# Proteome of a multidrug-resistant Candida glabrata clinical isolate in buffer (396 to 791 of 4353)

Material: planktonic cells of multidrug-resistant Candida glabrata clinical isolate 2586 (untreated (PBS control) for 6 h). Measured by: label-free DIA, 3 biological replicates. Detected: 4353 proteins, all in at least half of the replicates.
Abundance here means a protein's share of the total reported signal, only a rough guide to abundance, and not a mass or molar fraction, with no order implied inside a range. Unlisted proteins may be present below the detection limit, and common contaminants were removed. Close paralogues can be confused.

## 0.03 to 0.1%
* Adenosine kinase (ADO1)
* Altered inheritance of mitochondria protein 41, mitochondrial (AIM41)
* Inhibitor of glycogen debranching 1 (CAGL0A02002g)
* proline--tRNA ligase (CAGL0A02090g)
* asparagine--tRNA ligase (CAGL0A02112g)
* 26S proteasome regulatory subunit 6A (CAGL0A02750g)
* Clathrin heavy chain (CAGL0A03718g)
* 37S ribosomal protein YMR-31, mitochondrial (CAGL0A04697g)
* Maintenance of telomere capping protein 5 (CAGL0B02013g)
* Phospho-2-dehydro-3-deoxyheptonate aldolase (CAGL0C01573g)
* N-terminal acetyltransferase A complex subunit NAT1 (CAGL0C05313g)
* Uncharacterized protein (CAGL0D00418g)
* Aspartate aminotransferase (CAGL0D01892g)
* Minichromosome loss protein Mcl1 middle region domain-containing protein (CAGL0D04862g)
* Protein HGH1 homolog (CAGL0D05500g)
* 26S proteasome regulatory subunit 8 homolog (CAGL0D06292g)
* RRM domain-containing protein (CAGL0E01947g)
* SGTA homodimerisation domain-containing protein (CAGL0E02739g)
* RRM domain-containing protein (CAGL0E03245g)
* Succinate dehydrogenase [ubiquinone] iron-sulfur subunit, mitochondrial (CAGL0E03850g)
* Uncharacterized protein (CAGL0E05984g)
* Aminopeptidase (CAGL0E06226g)
* 26S proteasome regulatory subunit 7 homolog (CAGL0E06490g)
* Aminopeptidase P N-terminal domain-containing protein (CAGL0F02233g)
* Glycogen [starch] synthase (CAGL0F04719g)
* glycine--tRNA ligase (CAGL0G01364g)
* Uncharacterized protein (CAGL0G04213g)
* 60S ribosomal protein L44 (CAGL0G05940g)
* mRNA stability protein (CAGL0G06094g)
* Cell division control protein 10 (CAGL0G06754g)
* J domain-containing protein (CAGL0H03707g)
* ACT domain-containing protein (CAGL0H03905g)
* acetyl-CoA C-acyltransferase (CAGL0H06787g)
* ATP-grasp domain-containing protein (CAGL0H07887g)
* AMP-dependent synthetase/ligase domain-containing protein (CAGL0H09460g)
* Uncharacterized protein (CAGL0I02860g)
* Translocase of outer membrane 40 kDa subunit (CAGL0I05720g)
* Dipeptidyl aminopeptidase B (CAGL0J00583g)
* SAP domain-containing protein (CAGL0J02992g)
* leucine--tRNA ligase (CAGL0J03652g)
* Protein MKT1 (CAGL0J05566g)
* Cysteine proteinase 1, mitochondrial (CAGL0J07568g)
* Carnitine O-acetyltransferase, mitochondrial (CAGL0J11836g)
* C-1-tetrahydrofolate synthase, cytoplasmic (CAGL0K00913g)
* Histidine--tRNA ligase, mitochondrial (CAGL0K05313g)
* AMP-dependent synthetase/ligase domain-containing protein (CAGL0K07293g)
* alanine--glyoxylate transaminase (CAGL0K12518g)
* GTP-binding protein YPT1 (CAGL0K12672g)
* S-(hydroxymethyl)glutathione dehydrogenase (CAGL0L01111g)
* Peroxisomal hydratase-dehydrogenase-epimerase (CAGL0L02167g)
* Protein SCD6 (CAGL0L04796g)
* eRF1/Pelota-like N-terminal domain-containing protein (CAGL0L06754g)
* Signal recognition particle subunit SRP14 (CAGL0L07150g)
* Ammonia transport outward protein 2 (CAGL0M03465g)
* Oxidoreductase (CAGL0M11242g)
* Protein GLC8 (CAGL0M13937g)
* F-actin-capping protein subunit alpha (CAP1)
* Peptidyl-prolyl cis-trans isomerase D (CPR6)
* Coronin (CRN1)
* ATP-dependent RNA helicase DED1 (DED1)
* Sterol 24-C-methyltransferase (ERG6)
* protein disulfide-isomerase (EUG1)
* Phenylalanine--tRNA ligase beta subunit (FRS1)
* H/ACA ribonucleoprotein complex subunit GAR1 (GAR1)
* Serine/threonine-protein phosphatase (GLC7)
* Eukaryotic translation initiation factor 3 subunit J (HCR1)
* Aspartate-semialdehyde dehydrogenase (HOM2)
* Phosphoribosyltransferase domain-containing protein (HPT1)
* Obg-like ATPase 1 (OLA1)
* ATP-dependent 6-phosphofructokinase (PFK1)
* ATP-dependent 6-phosphofructokinase (PFK2)
* Proteasome alpha-type subunits domain-containing protein (PUP2)
* Pyruvate carboxylase (PYC1)
* Uncharacterized protein (RAS1)
* Succinate dehydrogenase [ubiquinone] iron-sulfur subunit, mitochondrial (SDH2)
* Serine hydroxymethyltransferase, mitochondrial (SHM1)
* Trehalose-6-phosphate synthase (TPS1)
* Tubulin beta chain (TUB2)
* Transcriptional repressor Tup1 N-terminal domain-containing protein (TUP11)
* Mitochondrial protein import protein MAS5 (YDJ1)
* Peptidase A1 domain-containing protein (YPS1)

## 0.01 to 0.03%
* ARS-binding factor 1 (ABF1)
* Phosphoribosylaminoimidazole carboxylase (ADE2)
* Adenylate kinase (ADK1)
* Altered inheritance of mitochondria protein 9, mitochondrial (AIM9)
* Anaphase-promoting complex subunit 4-like WD40 domain-containing protein (AIP1)
* D-arabinono-1,4-lactone oxidase (ALO1)
* Aminotransferase class I/classII large domain-containing protein (ARO9)
* Branched-chain-amino-acid aminotransferase (BAT1)
* Protein BCP1 (BCP1)
* Cap-associated protein CAF20 (CAF20)
* 3-isopropylmalate dehydratase (CAGL0A00363g)
* Family 17 glucosidase SCW11 (CAGL0A01474g)
* arginine--tRNA ligase (CAGL0A02189g)
* ATP synthase subunit f, mitochondrial (CAGL0A03036g)
* ENTH domain-containing protein (CAGL0A03872g)
* Nucleolar protein 56 (CAGL0A04015g)
* Uncharacterized protein (CAGL0A04037g)
* UBX domain-containing protein 1 (CAGL0A04345g)
* Proteasome subunit beta (CAGL0A04719g)
* Coatomer subunit delta (CAGL0A04741g)
* Peptide-methionine (R)-S-oxide reductase (CAGL0B00836g)
* Uncharacterized protein (CAGL0B00946g)
* Ribosomal protein L37 (CAGL0B01203g)
* Fimbrin (CAGL0B02035g)
* Tubulin alpha chain (CAGL0B02497g)
* RFX-type winged-helix domain-containing protein (CAGL0B02541g)
* Adenylosuccinate lyase (CAGL0B02794g)
* Peptidase M20 dimerisation domain-containing protein (CAGL0C00319g)
* Uncharacterized protein (CAGL0C00451g)
* Uncharacterized protein (CAGL0C01325g)
* 6-phosphofructo-2-kinase domain-containing protein (CAGL0C01397g)
* Mitochondrial outer membrane protein OM14 C-terminal domain-containing protein (CAGL0C01793g)
* peptide-methionine (S)-S-oxide reductase (CAGL0C02233g)
* Tubulin-specific chaperone A (CAGL0C02849g)
* M7GpppX diphosphatase (CAGL0C03113g)
* Diphosphomevalonate decarboxylase (CAGL0C03630g)
* thioredoxin-dependent peroxiredoxin (CAGL0C03850g)
* Succinate-semialdehyde dehydrogenase (CAGL0C04191g)
* Small ribosomal subunit protein uS7m (CAGL0C04807g)
* Glutamate dehydrogenase (CAGL0D00176g)
* Ribose-phosphate pyrophosphokinase 1 (CAGL0D00550g)
* Bms1-type G domain-containing protein (CAGL0D00880g)
* DNA sliding clamp PCNA (CAGL0D01716g)
* proteasome endopeptidase complex (CAGL0D03058g)
* Uncharacterized protein (CAGL0D03432g)
* Multifunctional fusion protein (CAGL0D03982g)
* NADP-dependent oxidoreductase domain-containing protein (CAGL0D04752g)
* Dolichyl-diphosphooligosaccharide--protein glycosyltransferase subunit 1 (CAGL0D05742g)
* Ubiquitin-conjugating enzyme E2 1 (CAGL0E00671g)
* HMG box domain-containing protein (CAGL0E00737g)
* Hsp90 chaperone protein kinase-targeting subunit (CAGL0E00913g)
* Actin cytoskeleton-regulatory complex protein SLA1 (CAGL0E02783g)
* Septin-type G domain-containing protein (CAGL0E03564g)
* glycerol kinase (CAGL0E03916g)
* ATP-dependent bile acid permease (CAGL0E03982g)
* FAD dependent oxidoreductase domain-containing protein (CAGL0E04378g)
* Activator of Hsp90 ATPase AHSA1-like N-terminal domain-containing protein (CAGL0E04906g)
* Chorismate synthase (CAGL0E05016g)
* Alpha-mannosidase (CAGL0E05148g)
* t-SNARE coiled-coil homology domain-containing protein (CAGL0E06160g)
* Actin-related protein 3 (CAGL0F00517g)
* DNA-directed RNA polymerase subunit (CAGL0F00561g)
* Proteasome alpha-type subunits domain-containing protein (CAGL0F01199g)
* Peptide hydrolase (CAGL0F02893g)
* PCI domain-containing protein (CAGL0F03135g)
* Pyridoxal phosphate homeostasis protein (CAGL0F04367g)
* EH domain-containing and endocytosis protein 1 (CAGL0F04609g)
* Vesicular-fusion protein SEC17 (CAGL0F04653g)
* calcium/calmodulin-dependent protein kinase (CAGL0F04741g)
* GAF domain-containing protein (CAGL0F06127g)
* protein-tyrosine-phosphatase (CAGL0F06809g)
* Oxidoreductase (CAGL0F06919g)
* EF-hand domain-containing protein (CAGL0F07491g)
* Aldehyde dehydrogenase domain-containing protein (CAGL0F07777g)
* J domain-containing protein (CAGL0G00154g)
* proteasome endopeptidase complex (CAGL0G01804g)
* 54S ribosomal protein L20, mitochondrial (CAGL0G02277g)
* Nucleoporin NUP170 (CAGL0G03355g)
* Protein BOI2 (CAGL0G03509g)
* T-complex protein 1 subunit eta (CAGL0G04367g)
* ADF-H domain-containing protein (CAGL0G05049g)
* Arf-GAP domain-containing protein (CAGL0G05445g)
* Uncharacterized protein (CAGL0G05544g)
* SUR7 family protein FMP45 (CAGL0G05566g)
* DNA-directed RNA polymerases I, II, and III subunit RPABC4 (CAGL0G05874g)
* Inactive metallocarboxypeptidase ECM14 (CAGL0G06072g)
* SH3 domain-containing protein (CAGL0G06842g)
* Prefoldin subunit 1 (CAGL0G07529g)
* Arp2/3 complex 34 kDa subunit (CAGL0G07909g)
* Small ribosomal subunit protein uS19m (CAGL0G07953g)
* Translation initiation factor RLI1 (CAGL0G08041g)
* E2 ubiquitin-conjugating enzyme (CAGL0G08063g)
* Pyruvate dehydrogenase complex protein X component, mitochondrial (CAGL0G09361g)
* DNA-directed RNA polymerases I, II, and III subunit RPABC2 (CAGL0G10043g)
* Mannosyl-oligosaccharide glucosidase (CAGL0H00682g)
* Uncharacterized protein (CAGL0H00935g)
* Translation initiation factor IF2/IF5 domain-containing protein (CAGL0H00957g)
* inorganic diphosphatase (CAGL0H02233g)
* Glutamate decarboxylase (CAGL0H02585g)
* UBC core domain-containing protein (CAGL0H03157g)
* EF-hand domain-containing protein (CAGL0H03597g)
* H/ACA ribonucleoprotein complex subunit CBF5 (CAGL0H03685g)
* Peptidyl-prolyl cis-trans isomerase (CAGL0H04301g)
* AAA+ ATPase domain-containing protein (CAGL0H05357g)
* Proteasome alpha-type subunits domain-containing protein (CAGL0H06105g)
* Proteasome alpha-type subunits domain-containing protein (CAGL0H07007g)
* Large ribosomal subunit protein mL38 (CAGL0H07029g)
* Cyclin-dependent kinase 1 (CAGL0H07535g)
* La protein-like protein (CAGL0H07975g)
* Coatomer subunit beta' (CAGL0H08932g)
* Tyrosine--tRNA ligase (CAGL0H09372g)
* Proteasome subunit beta (CAGL0H09548g)
* Glycoside hydrolase family 5 domain-containing protein (CAGL0H10120g)
* Translation machinery-associated protein 17 (CAGL0H10362g)
* ATP synthase subunit H, mitochondrial (CAGL0I00572g)
* hydroxyacylglutathione hydrolase (CAGL0I00924g)
* Fumarate reductase (CAGL0I01320g)
* Coatomer subunit alpha (CAGL0I03718g)
* Thioredoxin domain-containing protein (CAGL0I04796g)
* 26S proteasome regulatory subunit 4 homolog (CAGL0I04884g)
* Proteasome subunit beta type-3 (CAGL0I04906g)
* DNA-directed RNA polymerase I subunit RPA34 (CAGL0I06006g)
* Methionine--tRNA ligase, mitochondrial (CAGL0I08723g)
* LSO1/LSO2 domain-containing protein (CAGL0I08767g)
* 37S ribosomal protein S35, mitochondrial (CAGL0I08877g)
* SPS-sensor component PTR3 (CAGL0I09130g)
* Large ribosomal subunit protein mL54 (CAGL0I09372g)
* Prohibitin (CAGL0I10472g)
* Aminopeptidase (CAGL0J00341g)
* Nucleoporin NSP1 (CAGL0J00781g)
* Uncharacterized protein (CAGL0J01699g)
* DNA-directed RNA polymerase subunit beta (CAGL0J01848g)
* Translation machinery-associated protein 20 (CAGL0J02266g)
* Mitochondrial import inner membrane translocase subunit TIM44 (CAGL0J02442g)
* non-specific serine/threonine protein kinase (CAGL0J03432g)
* Uncharacterized protein (CAGL0J03806g)
* Uncharacterized protein (CAGL0J03960g)
* DnaJ homolog 1, mitochondrial (CAGL0J04224g)
* Pru domain-containing protein (CAGL0J04620g)
* Sm domain-containing protein (CAGL0J05764g)
* homocitrate synthase (CAGL0J06402g)
* Isopentenyl-diphosphate Delta-isomerase (CAGL0J06952g)
* cysteine--tRNA ligase (CAGL0J07744g)
* CCHC-type domain-containing protein (CAGL0J07898g)
* Protein transport protein DSL1 (CAGL0J07964g)
* Glyoxylate reductase 1 (CAGL0J08272g)
* AB hydrolase-1 domain-containing protein (CAGL0J08547g)
* Tricalbin-1 (CAGL0J08591g)
* Rho GDP-dissociation inhibitor (CAGL0J09152g)
* ATPase inhibitor, mitochondrial (CAGL0J09262g)
* NADP-dependent oxidoreductase domain-containing protein (CAGL0J09394g)
* Ribosomal protein bL31m N-terminal domain-containing protein (CAGL0J09856g)
* Uncharacterized protein (CAGL0J09922g)
* Mitochondrial intermembrane space cysteine motif-containing protein MIX17 (CAGL0J11682g)
* Ubiquitin-activating enzyme E1 1 (CAGL0K00319g)
* Zinc finger ZPR1-type domain-containing protein (CAGL0K00759g)
* Mitochondrial import receptor subunit TOM20 (CAGL0K01067g)
* ADF-H domain-containing protein (CAGL0K01133g)
* Oxysterol-binding protein-like protein 7 (CAGL0K02849g)
* Mitochondrial carrier protein LEU5 (CAGL0K02915g)
* THIF-type NAD/FAD binding fold domain-containing protein (CAGL0K02937g)
* Programmed cell death protein 5 (CAGL0K03091g)
* Acetolactate synthase (CAGL0K03465g)
* Transaldolase (CAGL0K04235g)
* Eukaryotic translation initiation factor 2A (CAGL0K04345g)
* Phosphoribosylformylglycinamidine synthase (CAGL0K04499g)
* Large ribosomal subunit protein mL40 (CAGL0K06391g)
* Oxalate--CoA ligase (CAGL0K06853g)
* Actin-related protein 2/3 complex subunit (CAGL0K07095g)
* Cytochrome c oxidase assembly factor 6 (CAGL0K07315g)
* Nudix hydrolase domain-containing protein (CAGL0K07744g)
* Phospholipid/glycerol acyltransferase domain-containing protein (CAGL0K08162g)
* Vacuolar aminopeptidase 1 (CAGL0K08536g)
* AAA+ ATPase domain-containing protein (CAGL0K08910g)
* GTP-binding protein YPT31/YPT8 (CAGL0K09394g)
* 26S proteasome regulatory subunit 6B homolog (CAGL0K09526g)
* Mitochondrial import receptor subunit TOM22 (CAGL0K09592g)
* Adenylyl cyclase-associated protein (CAGL0K09790g)
* Gluconokinase (CAGL0K11297g)
* Apurinic-apyrimidinic endonuclease 1 (CAGL0K11528g)
* Glycine cleavage system P protein (CAGL0L00429g)
* 37S ribosomal protein S17, mitochondrial (CAGL0L00451g)
* Vacuolar protein-sorting-associated protein 46 (CAGL0L03179g)
* Nucleoporin NUP1 (CAGL0L03784g)
* glutamine--tRNA ligase (CAGL0L04532g)
* M7GpppX diphosphatase (CAGL0L04598g)
* Maintenance of telomere capping protein 1 (CAGL0L05522g)
* Protein GTS1 (CAGL0L06028g)
* Cytochrome c oxidase subunit 13, mitochondrial (CAGL0L06204g)
* non-specific serine/threonine protein kinase (CAGL0L06820g)
* Binder of USO1 and GRH1 protein 1 (CAGL0L07282g)
* BAR domain-containing protein (CAGL0L07788g)
* MHD domain-containing protein (CAGL0L08074g)
* Tropomyosin-2 (CAGL0L08338g)
* MARVEL domain-containing protein (CAGL0L08448g)
* 2-methylcitrate dehydratase (CAGL0L09108g)
* Mannosyl-oligosaccharide glucosidase (CAGL0L10582g)
* THO complex subunit MFT1 (CAGL0L11220g)
* ADP-ribosylation factor-like protein 3 (CAGL0L12826g)
* Sulfite reductase (CAGL0M00374g)
* Uncharacterized protein (CAGL0M01562g)
* Ubiquitin domain-containing protein DSK2 (CAGL0M02937g)
* Protein ATP11, mitochondrial (CAGL0M04037g)
* Rhodanese domain-containing protein (CAGL0M04675g)
* Ran GTPase-activating protein 1 (CAGL0M04961g)
* Mitochondrial protein PET191 (CAGL0M07986g)
* glucan endo-1,3-beta-D-glucosidase (CAGL0M08206g)
* HIG1 domain-containing protein (CAGL0M10549g)
* Uncharacterized protein (CAGL0M10615g)
* 6-phosphogluconolactonase-like protein (CAGL0M10956g)
* Eukaryotic translation initiation factor 5B (CAGL0M12144g)
* Symplekin/Pta1 N-terminal domain-containing protein (CAGL0M12166g)
* Mitochondrial acidic protein MAM33 (CAGL0M12727g)
* Amidophosphoribosyltransferase (CAGL0M13717g)
* Proteasome alpha-type subunits domain-containing protein (CAGL0M14003g)
* E3 ubiquitin ligase complex SCF subunit (CBF3D)
* CCT-theta (CCT8)
* Histone H2A.Z-specific chaperone CHZ1 (CHZ1)
* Probable electron transfer flavoprotein subunit beta (CIR1)
* Clustered mitochondria protein homolog (CLU1)
* Cytochrome c oxidase subunit 6, mitochondrial (COX6)
* Peptidyl-prolyl cis-trans isomerase (CPR5)
* quinol--cytochrome-c reductase (CYT1)
* ATP-dependent RNA helicase DBP2 (DBP2)
* ATP-dependent RNA helicase DBP3 (DBP3)
* ATP-dependent RNA helicase DBP9 (DBP9)
* Mannan endo-1,6-alpha-mannosidase DCW1 (DCW1)
* BSD domain-containing protein (DOS1)
* DSS4 (DSS4)
* Farnesyl pyrophosphate synthase (ERG20)
* Pre-rRNA-processing protein ESF2 (ESF2)
* Enoyl-[acyl-carrier-protein] reductase, mitochondrial (ETR1)
* AMP-dependent synthetase/ligase domain-containing protein (FAA1)
* fructose-2,6-bisphosphate 2-phosphatase (FBP26)
* Cytosine deaminase (FCY1)
* FK506-binding protein 3 (FPR3)
* phenylalanine--tRNA ligase (FRS2)
* Aminomethyltransferase (GCV1)
* Glycogen debranching enzyme (GDB1)
* Rab GDP dissociation inhibitor (GDI1)
* Golgi to ER traffic protein 2 (GET2)
* 1,4-alpha-glucan-branching enzyme (GLC3)
* Glutamine synthetase (GLN1)
* Thioredoxin domain-containing protein (GRX4)
* GMP synthase [glutamine-hydrolyzing] (GUA1)
* Porphobilinogen deaminase (HEM3)
* Histidine biosynthesis trifunctional protein (HIS4)
* Aspartokinase (HOM3)
* 12 kDa heat shock protein (HSP12)
* Heat shock protein 78, mitochondrial (HSP78)
* Phosphotransferase (HXK2)
* Major facilitator superfamily (MFS) profile domain-containing protein (HXT6/7)
* GRIP domain-containing protein (IMH1)
* Increased recombination centers protein 22 (IRC22)
* Transcription factor IWS1 (IWS1)
* Protein KES1 (KES1)
* Long chronological lifespan protein 2 (LCL2)
* 3-isopropylmalate dehydrogenase (LEU2)
* Heat shock protein 70 homolog LHS1 (LHS1)
* U6 snRNA-associated Sm-like protein LSm1 (LSM1)
* LSM complex subunit LSM4 (LSM4)
* Saccharopine dehydrogenase [NAD(+), L-lysine-forming] (LYS1)
* homoisocitrate dehydrogenase (LYS12)
* Homocysteine/cysteine synthase (MET15)
* GrpE protein homolog, mitochondrial (mge1)
* Mitochondrial intermembrane space import and assembly protein 40 (MIA40)
* MICOS complex subunit MIC60 (MIC60)
* Meiotic sister-chromatid recombination protein 3 (MSC3)
* Metallothionein-1 (MT-I)
* Methylenetetrahydrofolate dehydrogenase (MTD1)
* H/ACA ribonucleoprotein complex subunit NOP10 (NOP10)
* Nucleolar protein 58 (NOP58)
* Phosphatidylglycerol/phosphatidylinositol transfer protein (NPC2)
* Pleiotropic ABC efflux transporter of multiple drugs PDH1 (PDH1)
* pyridoxal 5'-phosphate synthase (PDX3)
* Peroxisomal membrane protein import receptor PEX19 (PEX19)
* Cell wall mannoprotein PIR1-like C-terminal domain-containing protein (PIR4)
* FACT complex subunit POB3 (POB3)
* Acyl-coenzyme A oxidase (POX1)
* Serine/threonine-protein phosphatase (PPH21)
* Pyrroline-5-carboxylate reductase (PRO3)
* Eukaryotic translation initiation factor 3 subunit B (PRT1)
* Replication protein A subunit (RFA1)
* GTP-binding protein RHO1 (RHO1)
* glycerol-1-phosphatase (RHR2)
* 3,4-dihydroxy-2-butanone 4-phosphate synthase (RIB3)
* 6,7-dimethyl-8-ribityllumazine synthase (RIB4)
* Riboflavin synthase (RIB5)
* DNA-directed RNA polymerase II subunit RPB9 (RPB9)
* 26S proteasome regulatory subunit RPN11 (RPN11)
* 26S proteasome regulatory subunit RPN2 (RPN2)
* 26S proteasome regulatory subunit RPN8 (RPN8)
* E3 ubiquitin-protein ligase (RSP5)
* RuvB-like helicase 2 (RVB2)
* Protein transport protein SEC13-2 (SEC132)
* SEC14 cytosolic factor (SEC14)
* Protein transport protein SEC31 (SEC31)
* Ras-related protein SEC4 (SEC4)
* Transcription elongation factor SPT5 (SPT5)
* RNB domain-containing protein (SSD1)
* Eukaryotic translation initiation factor 2 subunit alpha (SUI2)
* Eukaryotic peptide chain release factor GTP-binding subunit (SUP35)
* Ceramide-binding protein SVF1 (SVF1)
* Threonine synthase (THR4)
* Eukaryotic translation initiation factor 3 subunit I (TIF34)
* Eukaryotic translation initiation factor 3 subunit G (TIF35)
* W2 domain-containing protein (TIF5)
* Transcriptional repressor Tup1 N-terminal domain-containing protein (TUP1)
* Ubiquitin carboxyl-terminal hydrolase (UBP3)
* orotate phosphoribosyltransferase (URA5)
* Uridylate kinase (URA6)
* Vacuolar protein sorting-associated protein 1 (VPS1)
* Flavodoxin-like domain-containing protein (YCP4)
* Protein YIM1 (YIM1)
* Protein OS-9 homolog (YOS9)